Macaca mulatta PSMA3 Proteasome subunit alpha type [A0A1D5RHS9]

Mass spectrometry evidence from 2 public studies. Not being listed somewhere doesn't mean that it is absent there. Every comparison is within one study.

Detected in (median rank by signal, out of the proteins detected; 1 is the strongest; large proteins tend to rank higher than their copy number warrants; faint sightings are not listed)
- thymus; no. 530 of 6800 (1 study)
- duodenum; no. 570 of 5900 (1 study)
- seminal plasma; no. 320 of 1600 (1 study)
- pituitary gland; no. 690 of 7200 (1 study)
- spleen; no. 720 of 6400 (1 study)
- adrenal gland; no. 780 of 7100 (1 study)
- ileocecum; no. 700 of 5300 (1 study)
- cecum; no. 810 of 6500 (1 study)
- pancreas; no. 750 of 5300 (1 study)
- fallopian tube; no. 830 of 6400 (1 study)
- liver; no. 750 of 4900 (1 study)
- stomach; no. 900 of 6600 (1 study)
- superior temporal gyrus; no. 920 of 6000 (1 study)
- ovary; no. 810 of 4400 (1 study)
- skin of back; no. 910 of 5300 (1 study)
- lung; no. 1000 of 6200 (1 study)
- kidney; no. 1000 of 5900 (1 study)
- supramarginal gyrus; no. 1000 of 6200 (1 study)
- frontal pole; no. 1000 of 6000 (1 study)
- hypothalamus; no. 1100 of 6100 (1 study)
- aortic arch; no. 1000 of 4800 (1 study)
- thyroid gland; no. 1100 of 5000 (1 study)
- uterus; no. 1100 of 4800 (1 study)
- femoral artery; no. 940 of 3500 (1 study)
- heart; no. 940 of 3300 (1 study)
- hippocampus; no. 1300 of 5800 (1 study)
- carotid artery; no. 1200 of 4500 (1 study)
- femoral vein; no. 1000 of 3300 (1 study)
- facial skin; no. 1100 of 3400 (1 study)
- skeletal muscle; no. 910 of 2000 (1 study)